Title: Escherichia coli dedA (Protein DedA) [P0ABP6]

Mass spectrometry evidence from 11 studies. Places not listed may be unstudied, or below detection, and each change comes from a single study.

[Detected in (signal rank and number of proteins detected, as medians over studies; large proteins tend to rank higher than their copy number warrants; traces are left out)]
cultured cells [#1300 of 2400 (4 studies, 850 to 1700)]
biofilm [#1500 of 2400 (1 study)]

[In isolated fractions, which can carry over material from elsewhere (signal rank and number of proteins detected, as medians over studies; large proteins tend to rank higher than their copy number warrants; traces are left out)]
cultured cells, membrane vesicles, gradient fraction 3 [#420 of 1600 (1 study)]
cultured cells, membrane vesicles, gradient fraction 4 [#460 of 2000 (1 study)]
cultured cells, membrane vesicles, gradient fraction 5 [#500 of 2000 (1 study)]

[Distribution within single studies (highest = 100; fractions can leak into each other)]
fractions of cultured cells: membrane vesicles, gradient fraction 4 100, membrane vesicles, gradient fraction 3 93, membrane vesicles, gradient fraction 5 82, membrane vesicles, gradient fraction 2 68, down to membrane vesicles 32

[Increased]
editing-deficient IleRS vs wild-type IleRS, both with clpB deletion and norvaline added, in Escherichia coli K-12 cells: 2.2x (n=4)
norvaline added vs no addition, editing-deficient IleRS with clpB deletion, in Escherichia coli K-12 cells: 2.2x (n=4)
sdsR deletion vs wild type, in Escherichia coli K-12 MG1655 cells grown in Gutnick minimal medium and nitrogen-starved for 24 h: 1.4x (n=3)
hfq deletion vs wild type, in Escherichia coli K-12 MG1655 cells grown in Gutnick minimal medium and nitrogen-starved for 24 h: 1.5x (n=3)
nitroxoline-resistant mutant M7 vs wild type, in Escherichia coli ATCC 25922 grown to early stationary phase in Mueller-Hinton broth: 3.1x (n=4)

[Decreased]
early stationary phase vs exponential phase, in Escherichia coli K-12 DH5α cells grown in M9LB medium: 1.8x (n=3)
lon E240K suppressor vs rnpA49 parent, both at 40 C, in Escherichia coli K-12 MG1655 cultures: 1.4x (n=2)
5x rnpA49 amplification vs rnpA49 parent, both at 40 C, in Escherichia coli K-12 MG1655 cultures: 1.4x (n=2)

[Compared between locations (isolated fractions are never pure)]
Tris/Triton X-100-soluble fraction vs Tris-soluble fraction, in Escherichia coli K-12 MG1655 cells grown in LB to early stationary phase: quantified only in Triton-soluble (n=3)